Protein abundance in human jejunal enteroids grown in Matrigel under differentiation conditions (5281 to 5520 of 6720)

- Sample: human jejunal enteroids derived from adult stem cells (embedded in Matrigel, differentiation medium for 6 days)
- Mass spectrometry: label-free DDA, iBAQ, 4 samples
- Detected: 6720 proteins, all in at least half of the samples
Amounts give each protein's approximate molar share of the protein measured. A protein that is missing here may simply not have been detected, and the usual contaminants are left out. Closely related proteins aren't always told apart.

5281. CWF19L1 (CWF19-like protein 1): 2.8 ppm
5282. GINS1 (DNA replication complex GINS protein PSF1): 2.8 ppm
5283. AOX1 (Aldehyde oxidase): 2.8 ppm
5284. AKAP8L (A-kinase anchor protein 8-like): 2.8 ppm
5285. CMIP (C-Maf-inducing protein): 2.8 ppm
5286. AP5Z1 (AP-5 complex subunit zeta-1): 2.8 ppm
5287. DEF6 (Differentially expressed in FDCP 6 homolog): 2.8 ppm
5288. KANK2 (KN motif and ankyrin repeat domain-containing protein 2): 2.8 ppm
5289. MTMR3 (Phosphatidylinositol-3,5-bisphosphate 3-phosphatase MTMR3): 2.8 ppm
5290. LMAN2L (VIP36-like protein): 2.8 ppm
5291. STXBP5 (Syntaxin-binding protein 5): 2.8 ppm
5292. ALG14 (UDP-N-acetylglucosamine transferase subunit ALG14): 2.8 ppm, seen in 3 of 4
5293. TCF20 (Transcription factor 20): 2.8 ppm
5294. ARVCF (Splicing regulator ARVCF): 2.8 ppm
5295. SEMA3B (Semaphorin-3B): 2.8 ppm
5296. DIDO1 (Death-inducer obliterator 1): 2.7 ppm
5297. ATE1 (Arginyl-tRNA--protein transferase 1): 2.7 ppm
5298. EIF4G3 (Eukaryotic translation initiation factor 4 gamma 3): 2.7 ppm
5299. WDR41 (WD repeat-containing protein 41): 2.7 ppm
5300. SGK2 (Serine/threonine-protein kinase Sgk2): 2.7 ppm
5301. DIPK1A (Divergent protein kinase domain 1A): 2.7 ppm
5302. WDR7 (WD repeat-containing protein 7): 2.7 ppm
5303. DTNB (Dystrobrevin beta): 2.7 ppm
5304. HPF1 (Histone PARylation factor 1): 2.7 ppm
5305. LYRM1 (LYR motif-containing protein 1): 2.7 ppm, seen in 3 of 4
5306. ZNF330 (Zinc finger protein 330): 2.7 ppm
5307. B3GNT8 (UDP-GlcNAc:betaGal beta-1,3-N-acetylglucosaminyltransferase 8): 2.7 ppm, seen in 3 of 4
5308. GTPBP6 (Putative GTP-binding protein 6): 2.7 ppm
5309. TOX4 (TOX high mobility group box family member 4): 2.7 ppm
5310. TRIM33 (E3 ubiquitin-protein ligase TRIM33): 2.7 ppm
5311. RMND5A (E3 ubiquitin-protein transferase RMND5A): 2.7 ppm
5312. EPB41L5 (Band 4.1-like protein 5): 2.7 ppm
5313. PLEKHG3 (Pleckstrin homology domain-containing family G member 3): 2.7 ppm
5314. ANKLE2 (Ankyrin repeat and LEM domain-containing protein 2): 2.7 ppm
5315. FAM20B (Glycosaminoglycan xylosylkinase): 2.7 ppm
5316. POM121 (Nuclear envelope pore membrane protein POM 121): 2.7 ppm
5317. NMNAT1 (Nicotinamide/nicotinic acid mononucleotide adenylyltransferase 1): 2.7 ppm
5318. VPS50 (Syndetin): 2.7 ppm
5319. MADD (MAP kinase-activating death domain protein): 2.7 ppm
5320. BPGM (Bisphosphoglycerate mutase): 2.7 ppm, seen in 3 of 4
5321. WDR59 (GATOR2 complex protein WDR59): 2.7 ppm
5322. EGLN1 (Egl nine homolog 1): 2.7 ppm
5323. PKLR (Pyruvate kinase PKLR): 2.7 ppm
5324. Mgu (Uroporphyrinogen-III synthase): 2.7 ppm
5325. PPP2R5C (Serine/threonine-protein phosphatase 2A 56 kDa regulatory subunit gamma isoform): 2.7 ppm
5326. LIG3 (DNA ligase 3): 2.7 ppm
5327. SNIP1 (Smad nuclear-interacting protein 1): 2.7 ppm
5328. SCAF8 (SR-related and CTD-associated factor 8): 2.7 ppm
5329. STAP2 (Signal-transducing adaptor protein 2): 2.7 ppm
5330. RAPH1 (Ras-associated and pleckstrin homology domains-containing protein 1): 2.7 ppm
5331. OTUD6B (Deubiquitinase OTUD6B): 2.7 ppm
5332. Nr2f2/Nr2f1 (COUP transcription factor 2): 2.7 ppm
5333. PINX1 (PIN2/TERF1-interacting telomerase inhibitor 1): 2.7 ppm
5334. SERINC3 (Serine incorporator 3): 2.7 ppm
5335. IREB2 (Iron-responsive element-binding protein 2): 2.7 ppm
5336. FEZ2 (Fasciculation and elongation protein zeta-2): 2.7 ppm
5337. CRYAB (Alpha-crystallin B chain): 2.7 ppm
5338. RNF13 (E3 ubiquitin-protein ligase RNF13): 2.7 ppm
5339. ZNF638 (Zinc finger protein 638): 2.6 ppm
5340. Mapk8 (Mitogen-activated protein kinase 8): 2.6 ppm
5341. FAM185A (Protein FAM185A): 2.6 ppm
5342. TMEM41B (Transmembrane protein 41B): 2.6 ppm
5343. OMA1 (Metalloendopeptidase OMA1, mitochondrial): 2.6 ppm
5344. TAF6 (Transcription initiation factor TFIID subunit 6): 2.6 ppm
5345. MTFR1 (Mitochondrial fission regulator 1): 2.6 ppm
5346. SERPINB2 (Plasminogen activator inhibitor 2): 2.6 ppm
5347. CPNE2 (Copine-2): 2.6 ppm
5348. RGS10 (Regulator of G-protein signaling 10): 2.6 ppm
5349. HNF1A (Hepatocyte nuclear factor 1-alpha): 2.6 ppm
5350. RFLNA (Refilin-A): 2.6 ppm
5351. RB1 (Retinoblastoma-associated protein): 2.6 ppm
5352. DNTTIP2 (Deoxynucleotidyltransferase terminal-interacting protein 2): 2.6 ppm
5353. CEP170B (Centrosomal protein of 170 kDa protein B): 2.6 ppm
5354. RAB17 (Ras-related protein Rab-17): 2.6 ppm
5355. HECA (Headcase protein homolog): 2.6 ppm
5356. CHPF2 (Chondroitin sulfate glucuronyltransferase): 2.6 ppm, seen in 2 of 4
5357. ICA1 (Islet cell autoantigen 1): 2.6 ppm
5358. CCNL1 (Cyclin-L1): 2.6 ppm
5359. GALNT10 (Polypeptide N-acetylgalactosaminyltransferase 10): 2.6 ppm
5360. KRI1 (Protein KRI1 homolog): 2.6 ppm
5361. CTDSPL (CTD small phosphatase-like protein): 2.6 ppm
5362. PPP1R21 (Protein phosphatase 1 regulatory subunit 21): 2.6 ppm
5363. HDAC7 (Histone deacetylase 7): 2.6 ppm
5364. ATG2A (Autophagy-related protein 2 homolog A): 2.6 ppm
5365. ANO6 (Anoctamin-6): 2.6 ppm
5366. MNT (Max-binding protein MNT): 2.6 ppm
5367. TIGD1 (Tigger transposable element-derived protein 1): 2.6 ppm
5368. YOD1 (Ubiquitin thioesterase OTU1): 2.6 ppm
5369. ITGA5 (Integrin alpha-5): 2.6 ppm, seen in 3 of 4
5370. FAM118B (Protein FAM118B): 2.6 ppm
5371. GRPEL2 (GrpE protein homolog 2, mitochondrial): 2.6 ppm, seen in 3 of 4
5372. IGLV1-51 (Immunoglobulin lambda variable 1-51): 2.6 ppm, seen in 3 of 4
5373. FADS1 (Acyl-CoA (8-3)-desaturase): 2.6 ppm
5374. MED12 (Mediator of RNA polymerase II transcription subunit 12): 2.6 ppm
5375. POLR1A (DNA-directed RNA polymerase I subunit RPA1): 2.5 ppm
5376. TMC6 (Transmembrane channel-like protein 6): 2.5 ppm
5377. MFN1 (Mitofusin-1): 2.5 ppm
5378. TMEM39B (Transmembrane protein 39B): 2.5 ppm
5379. REG4 (Regenerating islet-derived protein 4): 2.5 ppm, seen in 3 of 4
5380. SMG5 (Nonsense-mediated mRNA decay factor SMG5): 2.5 ppm
5381. UCHL1 (Ubiquitin carboxyl-terminal hydrolase isozyme L1): 2.5 ppm, seen in 2 of 4
5382. AAMDC (Mth938 domain-containing protein): 2.5 ppm
5383. TMEM164 (Transmembrane protein 164): 2.5 ppm
5384. BRF1 (Transcription factor IIIB 90 kDa subunit): 2.5 ppm
5385. NFIB (Nuclear factor 1 B-type): 2.5 ppm
5386. HAUS4 (HAUS augmin-like complex subunit 4): 2.5 ppm
5387. Zmat2 (Zinc finger matrin-type protein 2): 2.5 ppm
5388. HUS1 (Checkpoint protein HUS1): 2.5 ppm
5389. DOCK8 (Dedicator of cytokinesis protein 8): 2.5 ppm, seen in 3 of 4
5390. NPRL3 (GATOR1 complex protein NPRL3): 2.5 ppm
5391. HMGCR (3-hydroxy-3-methylglutaryl-coenzyme A reductase): 2.5 ppm
5392. HLA-E (HLA class I histocompatibility antigen, alpha chain E): 2.5 ppm, seen in 3 of 4
5393. CCNT1 (Cyclin-T1): 2.5 ppm
5394. C1orf226 (Uncharacterized protein C1orf226): 2.5 ppm, seen in 3 of 4
5395. GRAMD2B (GRAM domain-containing protein 2B): 2.5 ppm
5396. DGUOK (Deoxyguanosine kinase, mitochondrial): 2.5 ppm, seen in 3 of 4
5397. ANKS6 (Ankyrin repeat and SAM domain-containing protein 6): 2.5 ppm
5398. YBEY (Endoribonuclease YbeY): 2.5 ppm
5399. PEX1 (Peroxisomal ATPase PEX1): 2.5 ppm
5400. NPNT (Nephronectin): 2.5 ppm
5401. KLHDC10 (Kelch domain-containing protein 10): 2.5 ppm
5402. FGFBP1 (Fibroblast growth factor-binding protein 1): 2.5 ppm
5403. PLEKHG6 (Pleckstrin homology domain-containing family G member 6): 2.5 ppm
5404. PARP12 (Protein mono-ADP-ribosyltransferase PARP12): 2.5 ppm
5405. IFNGR1 (Interferon gamma receptor 1): 2.5 ppm
5406. COA7 (Cytochrome c oxidase assembly factor 7): 2.5 ppm
5407. NOA1 (Nitric oxide-associated protein 1): 2.5 ppm
5408. ABHD5 (1-acylglycerol-3-phosphate O-acyltransferase ABHD5): 2.5 ppm, seen in 3 of 4
5409. RAVER2 (Ribonucleoprotein PTB-binding 2): 2.5 ppm
5410. SRSF8 (Serine/arginine-rich splicing factor 8): 2.5 ppm
5411. RIOX2 (Ribosomal oxygenase 2): 2.4 ppm
5412. MAD1L1 (Mitotic spindle assembly checkpoint protein MAD1): 2.4 ppm
5413. KIF22 (Kinesin-like protein KIF22): 2.4 ppm
5414. Cpeb4 (Cytoplasmic polyadenylation element-binding protein 4): 2.4 ppm
5415. MLXIP (MLX-interacting protein): 2.4 ppm
5416. CCDC93 (Coiled-coil domain-containing protein 93): 2.4 ppm
5417. ROGDI (Protein rogdi homolog): 2.4 ppm
5418. FGGY (FGGY carbohydrate kinase domain-containing protein): 2.4 ppm
5419. APOE (Apolipoprotein E): 2.4 ppm, seen in 3 of 4
5420. Pip4k2b (Phosphatidylinositol 5-phosphate 4-kinase type-2 beta): 2.4 ppm
5421. MIB2 (E3 ubiquitin-protein ligase MIB2): 2.4 ppm
5422. SNX33 (Sorting nexin-33): 2.4 ppm
5423. PCDH7 (Protocadherin-7): 2.4 ppm
5424. ARRB2 (Beta-arrestin-2): 2.4 ppm
5425. DNAJB4 (DnaJ homolog subfamily B member 4): 2.4 ppm
5426. FAM83F (Protein FAM83F): 2.4 ppm
5427. SLFN11 (Schlafen family member 11): 2.4 ppm
5428. KLF4 (Krueppel-like factor 4): 2.4 ppm
5429. TTI1 (TELO2-interacting protein 1 homolog): 2.4 ppm
5430. CENPB (Major centromere autoantigen B): 2.4 ppm
5431. ANAPC1 (Anaphase-promoting complex subunit 1): 2.4 ppm
5432. KCTD5 (BTB/POZ domain-containing protein KCTD5): 2.4 ppm
5433. SUPT7L (STAGA complex 65 subunit gamma): 2.4 ppm, seen in 3 of 4
5434. WAPL (Wings apart-like protein homolog): 2.4 ppm
5435. VRK2 (Serine/threonine-protein kinase VRK2): 2.4 ppm
5436. MTSS2 (Protein MTSS 2): 2.4 ppm
5437. NFAT5 (Nuclear factor of activated T-cells 5): 2.4 ppm
5438. DGKZ (Diacylglycerol kinase zeta): 2.4 ppm
5439. WDR33 (pre-mRNA 3' end processing protein WDR33): 2.4 ppm
5440. FNBP1 (Formin-binding protein 1): 2.4 ppm
5441. CBX8 (Chromobox protein homolog 8): 2.4 ppm
5442. VAMP4 (Vesicle-associated membrane protein 4): 2.4 ppm, seen in 3 of 4
5443. CTCF (Transcriptional repressor CTCF): 2.4 ppm
5444. SLC5A3 (Sodium/myo-inositol cotransporter): 2.4 ppm, seen in 3 of 4
5445. HECTD1 (E3 ubiquitin-protein ligase HECTD1): 2.4 ppm
5446. USH1C (Harmonin): 2.4 ppm
5447. EPN2 (Epsin-2): 2.4 ppm
5448. PUM2 (Pumilio homolog 2): 2.4 ppm
5449. HCLS1 (Hematopoietic lineage cell-specific protein): 2.4 ppm
5450. MGRN1 (E3 ubiquitin-protein ligase MGRN1): 2.4 ppm
5451. RMC1 (Regulator of MON1-CCZ1 complex): 2.4 ppm
5452. COLGALT2 (Procollagen galactosyltransferase 2): 2.3 ppm
5453. BLM (RecQ-like DNA helicase BLM): 2.3 ppm
5454. ZNF148 (Zinc finger protein 148): 2.3 ppm
5455. UPF3B (Regulator of nonsense transcripts 3B): 2.3 ppm
5456. FGD4 (FYVE, RhoGEF and PH domain-containing protein 4): 2.3 ppm
5457. UBR2 (E3 ubiquitin-protein ligase UBR2): 2.3 ppm
5458. TUBGCP6 (Gamma-tubulin complex component 6): 2.3 ppm
5459. DOCK1 (Dedicator of cytokinesis protein 1): 2.3 ppm
5460. BRD7 (Bromodomain-containing protein 7): 2.3 ppm
5461. PHACTR2 (Phosphatase and actin regulator 2): 2.3 ppm
5462. EYA3 (Protein phosphatase EYA3): 2.3 ppm
5463. LETMD1 (LETM1 domain-containing protein 1): 2.3 ppm
5464. DVL1 (Segment polarity protein dishevelled homolog DVL-1): 2.3 ppm
5465. DQX1 (ATP-dependent RNA helicase homolog DQX1): 2.3 ppm
5466. CDC42BPA (Serine/threonine-protein kinase MRCK alpha): 2.3 ppm
5467. SWAP70 (Switch-associated protein 70): 2.3 ppm
5468. ZC3H4 (Zinc finger CCCH domain-containing protein 4): 2.3 ppm
5469. KIRREL1 (Kin of IRRE-like protein 1): 2.3 ppm
5470. HECTD4 (Probable E3 ubiquitin-protein ligase HECTD4): 2.3 ppm
5471. BAZ1B (Tyrosine-protein kinase BAZ1B): 2.3 ppm
5472. MUC20 (Mucin-20): 2.3 ppm
5473. UTP25 (U3 small nucleolar RNA-associated protein 25 homolog): 2.3 ppm
5474. TOR1B (Torsin-1B): 2.3 ppm
5475. PCMTD1 (Protein-L-isoaspartate O-methyltransferase domain-containing protein 1): 2.3 ppm
5476. GPAT3 (Glycerol-3-phosphate acyltransferase 3): 2.3 ppm
5477. RASA4B/RASA4 (Ras GTPase-activating protein 4B): 2.3 ppm
5478. MARCHF6 (E3 ubiquitin-protein ligase MARCHF6): 2.3 ppm, seen in 3 of 4
5479. GTF2H2/GTF2H2C (General transcription factor IIH subunit 2): 2.3 ppm
5480. TRIT1 (tRNA dimethylallyltransferase): 2.3 ppm
5481. INTS2 (Integrator complex subunit 2): 2.3 ppm
5482. MTO1 (5-taurinomethyluridine-[tRNA] synthase subunit MTO1, mitochondrial): 2.3 ppm
5483. ARHGAP6 (Rho GTPase-activating protein 6): 2.3 ppm, seen in 3 of 4
5484. NCOA1 (Nuclear receptor coactivator 1): 2.3 ppm
5485. MED17 (Mediator of RNA polymerase II transcription subunit 17): 2.3 ppm
5486. TIMM22 (Mitochondrial import inner membrane translocase subunit Tim22): 2.3 ppm
5487. HEATR6 (HEAT repeat-containing protein 6): 2.3 ppm
5488. DDX49 (Probable ATP-dependent RNA helicase DDX49): 2.3 ppm, seen in 3 of 4
5489. CTH (Cystathionine gamma-lyase): 2.3 ppm
5490. NQO2 (Ribosyldihydronicotinamide dehydrogenase [quinone]): 2.3 ppm
5491. METTL2B/METTL2A (tRNA N(3)-cytidine methyltransferase METTL2B): 2.3 ppm
5492. LRWD1 (Leucine-rich repeat and WD repeat-containing protein 1): 2.3 ppm
5493. NBEAL1 (Neurobeachin-like protein 1): 2.3 ppm
5494. SMPD2 (Sphingomyelin phosphodiesterase 2): 2.3 ppm
5495. RNF25 (E3 ubiquitin-protein ligase RNF25): 2.2 ppm
5496. SYNJ1 (Synaptojanin-1): 2.2 ppm
5497. ARID1B (AT-rich interactive domain-containing protein 1B): 2.2 ppm
5498. PALLD (Palladin): 2.2 ppm
5499. SLC38A10 (Solute carrier family 38 member 10): 2.2 ppm
5500. TPCN1 (Two pore channel protein 1): 2.2 ppm
5501. GULP1 (PTB domain-containing engulfment adapter protein 1): 2.2 ppm, seen in 3 of 4
5502. SERPINC1 (Antithrombin-III): 2.2 ppm
5503. SLC4A4 (Electrogenic sodium bicarbonate cotransporter 1): 2.2 ppm
5504. DTWD2 (tRNA-uridine aminocarboxypropyltransferase 2): 2.2 ppm
5505. PFKFB3 (6-phosphofructo-2-kinase/fructose-2,6-bisphosphatase 3): 2.2 ppm
5506. AKAP10 (A-kinase anchor protein 10, mitochondrial): 2.2 ppm
5507. CHKB (Choline/ethanolamine kinase): 2.2 ppm, seen in 3 of 4
5508. UACA (Uveal autoantigen with coiled-coil domains and ankyrin repeats): 2.2 ppm
5509. FRK (Tyrosine-protein kinase FRK): 2.2 ppm
5510. MKRN1 (E3 ubiquitin-protein ligase makorin-1): 2.2 ppm
5511. HNF1B (Hepatocyte nuclear factor 1-beta): 2.2 ppm
5512. SNX30 (Sorting nexin-30): 2.2 ppm
5513. KALRN (Kalirin): 2.2 ppm
5514. Thap11 (THAP domain-containing protein 11): 2.2 ppm, seen in 3 of 4
5515. TRIM21 (E3 ubiquitin-protein ligase TRIM21): 2.2 ppm
5516. PON3 (Serum paraoxonase/lactonase 3): 2.2 ppm
5517. INSR (Insulin receptor): 2.2 ppm
5518. PLEK (Pleckstrin): 2.2 ppm, seen in 3 of 4
5519. JAK1 (Tyrosine-protein kinase JAK1): 2.2 ppm
5520. CLN3 (Battenin): 2.2 ppm